SLC25A13 – Electrogenic aspartate/glutamate antiporter SLC25A13, mitochondrial, Homo sapiens (entries 1 to 260 of 1043)

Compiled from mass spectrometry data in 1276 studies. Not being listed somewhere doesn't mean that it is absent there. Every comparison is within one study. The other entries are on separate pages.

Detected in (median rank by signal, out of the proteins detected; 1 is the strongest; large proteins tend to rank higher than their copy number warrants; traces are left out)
- UPMM2 cells  no. 96 of 3000 (1 study)
- hepatocytes  no. 110 of 3500 (7 studies, 68 to 220)
- VM-Cub-1 cells  no. 92 of 2400 (1 study)
- TT cells  no. 180 of 8100 (1 study)
- liver spheroids  no. 130 of 3700 (2 studies, 70 to 200)
- hepatocyte spheroids  no. 130 of 3200 (3 studies, 130 to 170)
- UPMM3 cells  no. 140 of 3200 (1 study)
- primary hepatocytes  no. 180 of 4900 (3 studies, 160 to 260)
- MKN45 cells  no. 130 of 2400 (1 study)
- liver  no. 190 of 4700 (21 studies, middle half 130 to 310)
- kidney tubulointerstitium  no. 230 of 6800 (1 study)
- MEL202 R625G-DEG cells  no. 280 of 7900 (1 study)
- NCI-H660 cells  no. 310 of 9500 (1 study)
- OMM2.3 cells  no. 180 of 3300 (1 study)
- SaOS-2 cells  no. 240 of 5400 (2 studies, 190 to 290)
- RH36 cells  no. 220 of 4300 (1 study)
- KURAMOCHI cells  no. 250 of 5100 (1 study)
- kidney cortex  no. 240 of 4600 (2 studies, 180 to 300)
- UPMD2 cells  no. 200 of 3200 (1 study)
- NUGC-4 cells  no. 180 of 2300 (1 study)
- 1411H cells  no. 170 of 2100 (1 study)
- low-grade serous ovarian cancer cells  no. 220 of 3400 (1 study)
- bladder cancer cell lines  no. 280 of 4900 (1 study)
- differentiated neural progenitor cells  no. 300 of 5900 (1 study)
- stem cell-derived cerebral organoids  no. 300 of 5600 (1 study)
- HBLAK cells  no. 200 of 2400 (1 study)
- SW1710 cells  no. 210 of 2500 (1 study)
- pancreatic β-like cell spheroids  no. 210 of 2400 (1 study)
- 451Lu cells  no. 280 of 4000 (1 study)
- 92-1 cells  no. 240 of 2900 (1 study)
- iPSC-derived cardiac cells  no. 370 of 6800 (1 study)
- VCaP cells  no. 360 of 6300 (2 studies, 250 to 470)
- left ventricle myocardium  no. 240 of 2700 (1 study)
- SU.86.86 cells  no. 410 of 7900 (1 study)
- proximal tubular epithelial cells  no. 370 of 6400 (1 study)
- retinal pigment epithelium  no. 400 of 7100 (1 study)
- HepAD38 cells  no. 320 of 4400 (1 study)
- HEK293T cells (Homo sapiens with Severe acute respiratory syndrome coronavirus 2)  no. 350 of 5200 (1 study)
- induced hepatocytes  no. 370 of 5900 (1 study)
- N/TERT-1 keratinocytes  no. 400 of 6900 (1 study)
- Huh7 cells (Homo sapiens with SARS coronavirus)  no. 390 of 6500 (1 study)
- bile duct  no. 340 of 4600 (1 study)
- right atrial appendage  no. 320 of 3900 (1 study)
- AsPC-1 cells  no. 320 of 4000 (3 studies, 280 to 780)
- A549 cells (Homo sapiens with Human adenovirus C serotype 5)  no. 400 of 5600 (1 study)
- right ventricle myocardium  no. 280 of 2600 (1 study)
- LGG275 astrocytoma cells  no. 390 of 5300 (1 study)
- adrenal gland  no. 430 of 6300 (3 studies, 390 to 660)
- RT-112 cells  no. 280 of 2600 (1 study)
- neural stem cells  no. 500 of 8400 (2 studies, 310 to 690)
- iPSC-derived podocytes  no. 320 of 3400 (1 study)
- iPSC-derived dopaminergic neurons  no. 530 of 8800 (1 study)
- CHLA-266 cells  no. 300 of 2700 (1 study)
- SF188 cells  no. 300 of 2800 (1 study)
- LS1034 cells  no. 520 of 7900 (1 study)
- OV231 cells  no. 500 of 7200 (1 study)
- prostate tumor orthograft (Homo sapiens with Mus musculus)  no. 320 of 3000 (1 study)
- MCF7-TR cells  no. 340 of 3100 (1 study)
- organotypic epidermis  no. 490 of 6700 (1 study)
- Caco-2 cells (Homo sapiens with Severe acute respiratory syndrome coronavirus 2)  no. 430 of 5100 (4 studies, 260 to 630)
- Caco-2 cells  no. 410 of 4500 (5 studies, 260 to 1600)
- SH-SY5Y cells  no. 510 of 7100 (15 studies, middle half 470 to 690)
- iris  no. 320 of 2800 (1 study)
- Huh7 cells (Homo sapiens with MERS coronavirus)  no. 500 of 6900 (1 study)
- iPS cells  no. 360 of 3400 (5 studies, 250 to 870)
- cultured cancer cells  no. 570 of 8300 (1 study)
- pheochromocytoma cells  no. 380 of 3600 (1 study)
- SW1463 cells  no. 590 of 8600 (1 study)
- WM239A cells  no. 540 of 7200 (1 study)
- Flp-In T-REx 293 cells  no. 580 of 8300 (1 study)
- H441 cells  no. 550 of 7600 (3 studies, 360 to 920)
- PEO1 cells  no. 510 of 6300 (1 study)
- occipital cortex  no. 400 of 3800 (1 study)
- CHME3 cells  no. 390 of 3800 (1 study)
- H4 cells  no. 460 of 5100 (1 study)
- ovarian carcinoma  no. 430 of 4400 (1 study)
- NCI-H23 cells  no. 480 of 5400 (2 studies, 330 to 630)
- lentoid bodies  no. 610 of 8700 (1 study)
- MNT-1 cells  no. 500 of 5800 (2 studies, 280 to 720)
- diffuse intrinsic pontine glioma cells  no. 380 of 3300 (1 study)
- NB1 cells  no. 600 of 8300 (2 studies, 400 to 800)
- NCI-H1568 cells  no. 560 of 7200 (1 study)
- HCCLM3 cells  no. 510 of 5800 (1 study)
- BT-474 cells  no. 590 of 7700 (2 studies, 380 to 790)
- gastric cancer cell lines  no. 580 of 7500 (1 study)
- KYSE-270 cells  no. 610 of 8300 (1 study)
- 293T cells (Homo sapiens with Severe acute respiratory syndrome coronavirus 2)  no. 610 of 7600 (1 study)
- ovarian tumor  no. 600 of 7300 (3 studies, 530 to 1100)
- C3A cells  no. 420 of 3400 (1 study)
- SK-MEL-239 cells  no. 480 of 4700 (1 study)
- A549 cells (Homo sapiens with Simian adenovirus Y25 with Severe acute respiratory syndrome coronavirus 2)  no. 570 of 6400 (1 study)
- SCaBER cells  no. 520 of 5400 (1 study)
- bone marrow stromal stem cells  no. 430 of 3700 (1 study)
- SK-N-BE(2) cells  no. 580 of 6600 (2 studies, 470 to 690)
- Huh1 cells  no. 550 of 5900 (2 studies, 350 to 750)
- iPSC-derived cardioids  no. 490 of 4600 (1 study)
- paraganglioma  no. 430 of 3500 (1 study)
- patient-derived tumoroids  no. 600 of 6600 (1 study)
- MCF7 and T47D cells  no. 640 of 7400 (1 study)
- induced pluripotent stem cells  no. 620 of 7000 (20 studies, middle half 450 to 770)
- induced neurons  no. 570 of 5900 (5 studies, 360 to 760)
- imBMEP-A cells  no. 440 of 3500 (1 study)
- Huh7 cells (Homo sapiens with Severe acute respiratory syndrome coronavirus 2)  no. 570 of 5900 (2 studies, 320 to 830)
- Hep3B2.1-7 cells  no. 610 of 6600 (1 study)
- jejunal enterocytes  no. 600 of 6200 (1 study)
- HepG2 cells  no. 580 of 5800 (21 studies, middle half 290 to 970)
- NT2-D1 cells  no. 530 of 4800 (1 study)
- BT-549 cells  no. 640 of 7000 (3 studies, 560 to 1500)
- SK-N-BE(2) cells (Homo sapiens with Human alphaherpesvirus 3)  no. 580 of 5600 (1 study)
- neuroblastoma cells  no. 480 of 3800 (1 study)
- kidney  no. 420 of 3000 (9 studies, middle half 310 to 490)
- T-REx-293 cells  no. 660 of 7100 (2 studies, 530 to 790)
- granulosa cells  no. 500 of 4000 (4 studies, 410 to 1000)
- small intestine epithelium  no. 240 of 890 (1 study)
- GAMG cells  no. 660 of 7000 (2 studies, 510 to 810)
- LUHMES cells  no. 540 of 4700 (2 studies, 340 to 750)
- medulloblastoma  no. 700 of 7700 (2 studies, 560 to 830)
- OE19 cells  no. 450 of 3200 (1 study)
- OVSAHO cells  no. 560 of 5000 (1 study)
- giant cell tumor of bone cells  no. 670 of 7000 (1 study)
- SCC13 cells  no. 530 of 4400 (1 study)
- embryonic stem cells  no. 680 of 7100 (6 studies, 200 to 930)
- liver sinusoidal endothelial cells  no. 670 of 6800 (1 study)
- OE33 cells  no. 550 of 4600 (2 studies, 340 to 770)
- urothelial tumor cells  no. 500 of 3700 (1 study)
- craniopharyngioma  no. 500 of 3600 (1 study)
- urothelial tumoroids  no. 510 of 3800 (1 study)
- RD cells  no. 740 of 7700 (2 studies, 480 to 990)
- 293T cells  no. 620 of 5400 (2 studies, 590 to 650)
- iPSC-derived neurons  no. 700 of 6800 (6 studies, 260 to 1100)
- 22Rv1 cells  no. 600 of 5100 (9 studies, middle half 550 to 1000)
- prostate cancer organoids  no. 710 of 7100 (1 study)
- UMRC-2 cells  no. 420 of 2400 (1 study)
- cervical squamous cell carcinoma cells  no. 680 of 6300 (1 study)
- RMG-1 cells  no. 430 of 2500 (1 study)
- OMM2.5 cells  no. 490 of 3400 (1 study)
- liver metastasis  no. 720 of 7000 (1 study)
- COR-L24 cells  no. 800 of 8500 (1 study)
- HFE145 cells  no. 420 of 2400 (1 study)
- SK-MEL-28 cells  no. 730 of 7000 (2 studies, 280 to 1200)
- IGROV1 cells  no. 630 of 5200 (1 study)
- SiHa cells (Homo sapiens with Human papillomavirus type 16)  no. 560 of 3900 (1 study)
- chorionic villi  no. 300 of 1100 (2 studies, 200 to 400)
- iPSC-derived endothelial cells  no. 730 of 6700 (1 study)
- U251 cells  no. 660 of 5400 (3 studies, 620 to 800)
- SK-BR-3 cells  no. 670 of 5600 (3 studies, 210 to 1200)
- SK-N-SH cells  no. 520 of 3300 (1 study)
- testis  no. 570 of 3900 (2 studies, 260 to 870)
- SW480 and SW620 cells  no. 550 of 3700 (1 study)
- SW480 cells  no. 740 of 6500 (9 studies, middle half 600 to 1300)
- A549-hACE2 cells  no. 760 of 6700 (1 study)
- NCI-H838 cells  no. 520 of 3100 (1 study)
- retina  no. 600 of 4100 (2 studies, 520 to 670)
- jejunal mucosa  no. 750 of 6400 (1 study)
- MelJuSo cells  no. 660 of 5000 (2 studies, 380 to 940)
- Huh7 cells  no. 780 of 6900 (13 studies, middle half 400 to 1100)
- parietal cortex  no. 570 of 3700 (1 study)
- A549-hACE2 cells (Homo sapiens with Severe acute respiratory syndrome coronavirus 2)  no. 780 of 6700 (1 study)
- A2780 cells  no. 740 of 6100 (4 studies, 600 to 1700)
- Huh-7 Lunet cells  no. 500 of 2700 (1 study)
- medulloblastoma tumor  no. 870 of 8300 (1 study)
- pancreatic neuroendocrine neoplasm  no. 800 of 7000 (1 study)
- BT12 cells  no. 470 of 2400 (1 study)
- acute myeloid leukemia cells  no. 630 of 4300 (1 study)
- astrocytes (Homo sapiens with Severe acute respiratory syndrome coronavirus 2)  no. 720 of 5600 (1 study)
- iPSC-derived neuronal cells  no. 850 of 7600 (1 study)
- pluripotent stem cells  no. 740 of 5600 (1 study)
- embryoid bodies  no. 830 of 7200 (1 study)
- astrocytes (Homo sapiens with Human immunodeficiency virus 1 with Severe acute respiratory syndrome coronavirus 2)  no. 730 of 5600 (1 study)
- intestinal epithelial cell monolayers  no. 730 of 5500 (1 study)
- HMC3 cells  no. 880 of 8100 (2 studies, 810 to 960)
- low-grade serous ovarian carcinoma cell lines  no. 730 of 5500 (1 study)
- NCI-H1975 cells  no. 740 of 5500 (2 studies, 390 to 1100)
- SK-MEL-2 cells  no. 800 of 6600 (1 study)
- tumor  no. 780 of 6200 (1 study)
- enteroids  no. 790 of 6300 (1 study)
- iPSC-derived midbrain progenitor cells  no. 820 of 6700 (1 study)
- kidney tubules  no. 700 of 5000 (1 study)
- differentiated neurons  no. 570 of 3200 (1 study)
- ABC-1 cells  no. 580 of 3300 (1 study)
- pancreatic islets  no. 770 of 5800 (2 studies, 720 to 810)
- endothelial cells  no. 520 of 2700 (2 studies)
- trophoblast stem cells  no. 730 of 5200 (2 studies, 620 to 840)
- A549 cells (Homo sapiens with Influenza A virus)  no. 860 of 7100 (4 studies, 390 to 1000)
- iPSC-derived neural cells  no. 930 of 8300 (1 study)
- hepatic stellate cells  no. 820 of 6400 (1 study)
- 2-cell embryo  no. 800 of 6100 (1 study)
- OCI-Ly1 cells  no. 910 of 7900 (1 study)
- temporal lobe  no. 630 of 3800 (1 study)
- valve interstitial cells  no. 900 of 7600 (1 study)
- NIH:OVCAR-3 cells  no. 720 of 4900 (1 study)
- intestine  no. 530 of 2600 (1 study)
- SK-N-SH cells (Homo sapiens with West Nile virus)  no. 590 of 3200 (1 study)
- prostate cancer cells  no. 880 of 7100 (3 studies, 350 to 1400)
- pancreatic tumor epithelium  no. 590 of 3200 (1 study)
- LNCaP cells  no. 740 of 5000 (8 studies, middle half 620 to 1000)
- U-87 MG cells  no. 760 of 5200 (4 studies, 530 to 870)
- A549 cells (Homo sapiens with Influenza B virus)  no. 770 of 5300 (1 study)
- Huh7 cells (Homo sapiens with Dengue virus)  no. 450 of 1800 (1 study)
- ChiPS4 cells  no. 660 of 3900 (1 study)
- UM-UC-3 cells  no. 690 of 4100 (2 studies, 250 to 1100)
- lung microvascular endothelial cells  no. 730 of 4600 (1 study)
- OVCAR-3 cells  no. 920 of 7300 (3 studies, 380 to 990)
- DKFZ-BT40 cells  no. 810 of 5600 (1 study)
- A549 cells  no. 860 of 6200 (30 studies, middle half 670 to 1000)
- SK-N-SH cells (Homo sapiens with Japanese encephalitis virus)  no. 620 of 3200 (1 study)
- internal thoracic artery endothelial cells  no. 600 of 3000 (1 study)
- ACH-3P cells  no. 560 of 2600 (1 study)
- cholangiocytes  no. 950 of 7500 (1 study)
- Ishikawa cells  no. 810 of 5400 (2 studies, 760 to 860)
- T47D cells  no. 680 of 3800 (7 studies, 420 to 1700)
- PNT1A cells  no. 810 of 5300 (1 study)
- K562 cells  no. 860 of 5900 (23 studies, middle half 730 to 1100)
- THP-1 macrophages (Homo sapiens with Vaccinia virus)  no. 950 of 7200 (1 study)
- MCF10A cells  no. 840 of 5600 (9 studies, middle half 700 to 970)
- HEK293T cells  no. 820 of 5300 (43 studies, middle half 600 to 1100)
- osteosarcoma cells  no. 950 of 7100 (1 study)
- SW620 cells  no. 800 of 5000 (6 studies, 310 to 1500)
- OV81.2 cells  no. 960 of 7200 (1 study)
- KCNR cells  no. 1100 of 8700 (1 study)
- metastatic pancreatic ductal adenocarcinoma tumor  no. 950 of 7000 (1 study)
- pancreatic duct-like organoids  no. 820 of 5200 (2 studies, 270 to 1400)
- cortical organoids  no. 800 of 4900 (4 studies, 610 to 940)
- SNU-423 cells  no. 940 of 6600 (1 study)
- articular chondrocytes  no. 980 of 7200 (1 study)
- jejunal enteroids  no. 950 of 6700 (1 study)
- endometrium  no. 730 of 4000 (1 study)
- iPSC-derived myoblasts  no. 880 of 5700 (1 study)
- Panc 10.05 cells  no. 860 of 5500 (1 study)
- KM12C cells  no. 960 of 6800 (1 study)
- myospheres  no. 580 of 2500 (1 study)
- SK-N-BE(2)-C cells  no. 800 of 4700 (1 study)
- MO3.13 cells  no. 480 of 1700 (3 studies, 320 to 870)
- BE(2)-C cells  no. 860 of 5400 (2 studies, 630 to 1100)
- iPSC-derived cardiomyocyte differentiation culture  no. 770 of 4400 (1 study)
- H4 neuroglioma cells  no. 690 of 3500 (1 study)
- nasal mucosa  no. 740 of 4000 (1 study)
- brainstem organoids  no. 640 of 3000 (1 study)
- placenta barrier model  no. 990 of 7000 (1 study)
- LN-229 cells  no. 630 of 2900 (1 study)
- GSC456 glioblastoma stem cells  no. 990 of 7000 (1 study)
- U2OS cells  no. 820 of 4800 (20 studies, middle half 490 to 1100)
- D283 Med cells  no. 1200 of 9600 (1 study)
- MFM223 and MDA-MB-231 cells  no. 990 of 6900 (1 study)
- iPSC-derived cardiomyocytes  no. 810 of 4600 (8 studies, middle half 690 to 960)
- HepaRG cells  no. 560 of 2200 (3 studies, 270 to 680)
- NT2 cells  no. 940 of 6100 (2 studies, 930 to 950)
- breast tumor  no. 770 of 4100 (7 studies, 650 to 2200)
- T24 cells  no. 960 of 6400 (2 studies, 620 to 1300)
- LS180 cells  no. 1300 of 11000 (1 study)
- CaOV3 cells  no. 860 of 5000 (1 study)
- tubulointerstitium  no. 430 of 1300 (1 study)
- hESC-derived organoids  no. 1000 of 7200 (1 study)
- cerebral organoids  no. 890 of 5400 (9 studies, middle half 740 to 1000)
- germinal vesicle oocytes  no. 940 of 6000 (1 study)
- hepatocyte-like cells  no. 700 of 3300 (1 study)
- HEK293 Flp-In cells  no. 1100 of 8400 (1 study)
- microglia  no. 1000 of 7200 (1 study)
- A549 cells (Homo sapiens with Severe acute respiratory syndrome coronavirus 2)  no. 780 of 4100 (4 studies, 590 to 1800)
- left ventricle  no. 870 of 5000 (5 studies, 570 to 1700)